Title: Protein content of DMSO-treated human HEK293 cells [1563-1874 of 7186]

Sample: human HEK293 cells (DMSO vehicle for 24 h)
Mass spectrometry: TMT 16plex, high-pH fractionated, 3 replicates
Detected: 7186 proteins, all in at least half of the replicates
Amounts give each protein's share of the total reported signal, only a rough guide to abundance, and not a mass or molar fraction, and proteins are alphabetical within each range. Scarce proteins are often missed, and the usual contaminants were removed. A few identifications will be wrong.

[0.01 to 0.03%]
ABCF3
ACADM
ACADSB
ACSL1
ADH5
ADI1
ADK
AIMP2
AIP
AKAP1
ALCAM
ALDH4A1
ALDH5A1
ANAPC5
ANK3
APAF1
ARFGAP1
ARFGAP3
ARHGAP17
ARPC3
ASH2L
ATL2
ATP6V0A1
B4DLN1 – cDNA FLJ60124, highly similar to Mitochondrial dicarboxylate carrier
BAIAP2L1
BLM
BRD4
C9orf78
CAP2
CARS1
CASK
CCDC12
CCDC22
CCDC86
CD2BP2
CDK4
CDK5RAP3
CFAP298
CHMP4B
CHUK
CLPTM1L
CLTA
COG7
COIL
COMT
CPSF7
CPVL
CRKL
CRYZ
CSNK1A1
CSTB
CTNNBL1
CWC22
CYCS
DAP3
DCAF7
DDAH1
DDX41
DDX52
DHX36
DHX40
DIAPH3
DNAJC13
DOCK1
DRG2
DSC2
ECD
ECH1
EEF1E1
EIF2D
EIF4H
EIF6
ELOA
ENO2
EPHA2
ERCC3
ERMP1
ESF1
EXOC8
FAF1
FAM3C
FAM91A1
FAM98B
FARSA
FDFT1
FKBP10
FKBP8
FNBP1
FNDC3A
FOCAD
FRYL
FYCO1
GATD3
GIPC1
GIT1
GLMN
GLS
GMDS
GNAI2
GNAS
GOLGA2
GOLIM4
GOPC
GPS1
GRB2
GRHPR
GRPEL1
GRWD1
GSS
GTF2F1
GTF3C3
GTF3C5
H0YC42 – Tumor protein D52
HAT1
HEATR5B
HELZ
HIBCH
HINT1
HMGA1
HMGB3
HMGN5
HMOX2
HNRNPH2
HOOK1
HOOK3
HSPA14
HSPA2
HSPBP1
HSPE1
INPPL1
ITSN1
JPT2
KIF2A
KIF5C
KRI1
KRR1
LARP4
LMCD1
LRPAP1
LSS
MAD1L1
MANF
MAP1S
MAP2K1
MAP4K4
MAP7
MARCKSL1
MAT2B
MCCC2
MED1
MED12
MED16
MED23
METAP1
MMS19
MOGS
MORC2
MORC3
MORF4L1
MPDZ
MPHOSPH10
MRPL37
MRPS22
MRPS5
MTA1
MYL6B
NAA50
NAE1
NCDN
NCSTN
NDUFAF4
NELFE
NEMF
NFXL1
NIF3L1
NMD3
NOC2L
NOC4L
NOL6
NOSIP
NUDT21
NUP37
NUP54
OBSL1
ORC2
P3H1
PACSIN2
PAF1
PAK4
PANK4
PAPSS1
PARVA
PAWR
PBK
PCYOX1
PEDS1-UBE2V1
PFDN2
PGAM5
PGM2L1
PICALM
PIK3R4
PLEKHA5
POLR1B
POLR3B
PPFIA1
PPIG
PPIL2
PPP1R8
PPP3CA
PRKACA
PRKAR1A
PRKAR2A
PSMA2
PSMD7
PTCD3
PTPN13
PTPN23
PUM1
RAB10
RAB14
RAB35
RAE1
RBBP4
RBM12
RBM27
RBM34
RCC1
RELCH
RIPK1
RPA2
RPL7L1
RPS28
SACM1L
SARS2
SCAF11
SCRN1
SDF4
SEC22B
SEC24A
SEC62
SF3A2
SGPL1
SKIC8
SLC16A1
SLC25A5
SMARCD2
SMARCE1
SMG8
SMNDC1
SNRNP40
SNRPN/SNRPB
SNTB2
SOD2
SPAG5
SRBD1
SRGAP2
SRM
SRPRA
SRSF6
SRSF7
SRSF9
SSBP1
STAMBP
STAT5B/STAT5A
STT3B
STX7
SYNE1
SYNJ2
TAGLN
TAOK1
TBC1D13
TBC1D15
TCEA1
TEX10
TFAM
TFG
TFIP11
TIAL1
TIPRL
TMA7
TMEM43
TNRC6B
TP53
TRAPPC9
TRIM26
TRIM33
TSN
TXNDC12
UBAP2
UBE2N/UBE2NL
UBE3A
UBLCP1
UBR2
UGDH
UHRF1
URB1
USP11
USP39
UTP15
VIRMA
VPS45
WASHC4
WBP11
WDR26
WDR5
WDR75
YBX3
YES1
YME1L1
YTHDF3
ZMPSTE24
ZNF598